Protein mono-ADP-ribosyltransferase PARP3 (PARP3), Homo sapiens

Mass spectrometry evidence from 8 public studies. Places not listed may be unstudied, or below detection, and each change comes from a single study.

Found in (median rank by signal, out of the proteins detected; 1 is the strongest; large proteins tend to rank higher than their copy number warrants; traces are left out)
* Merkel cell carcinoma xenograft tumor (Homo sapiens with Mus musculus) — rank 7300 of 11000 (1 study)

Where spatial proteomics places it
* cytosol — NCI-H2009 cells

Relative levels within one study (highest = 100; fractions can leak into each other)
* HCC38 cells 100, HCC1143 cells 97, BT-20 cells 83, SUM149PT cells 71, down to MDA-MB-157 cells 43
* COG-LL-394h cells 100, COG-LL-356h cells 87, NALM-16 cells 74, CCRF-SB cells 64, down to COG-LL-319h cells 8

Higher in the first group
* human A549 lung epithelial cells carrying an ISG15-promoter Renilla reporter (AIR cells) | wild-type IFN-beta 10x vs mock | quantified only in WT IFNb 10x (n=3)
* human A549 lung epithelial cells carrying an ISG15-promoter Renilla reporter (AIR cells) | IFN-beta deltaS13 1x vs mock | quantified only in dS13 IFNb 1x (n=3)
* human A549 lung epithelial cells carrying an ISG15-promoter Renilla reporter (AIR cells) | IFN-beta deltaS13 10x vs mock | quantified only in dS13 IFNb 10x (n=3)
* cultured human brain endothelial cells | interferon gamma vs untreated | quantified only in Brain IFNγ (n=3)
* human IMR90 lung fibroblasts | replicative senescent vs proliferative cells | 1.8× (n=4)
* human NCI-H1944 lung adenocarcinoma cells | IFN-γ (24 h) vs no IFN-γ, both with PTP4A1 siRNA | 4.4× (n=3)
* human NCI-H1944 lung adenocarcinoma cells | IFN-γ (48 h) vs no IFN-γ, both with PTP4A1 siRNA | 1.8× (n=3)

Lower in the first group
* proliferative early-passage human IMR90 lung fibroblasts | DMAG-17 (3 days) vs untreated | quantified only in untreated (n=3)
* early-stage non-small cell lung cancer tumours | squamous cell carcinoma vs adenocarcinoma | 1.3× (n=32)
* early-stage non-small cell lung cancer tumours | large cell neuroendocrine carcinoma vs adenocarcinoma | 1.3× (n=10)